# 3-Chlorotyrosine

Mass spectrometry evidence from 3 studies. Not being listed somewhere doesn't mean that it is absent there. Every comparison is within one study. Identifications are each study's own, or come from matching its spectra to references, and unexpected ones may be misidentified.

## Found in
vaginal fluid (Homo sapiens)  1 study
blood serum (Mus musculus with Anaerostipes sp.)  1 study
blood serum (Mus musculus with Citrobacter portucalensis)  1 study
urine (Mus musculus with Citrobacter portucalensis)  1 study
blood plasma (Sorex araneus)  1 study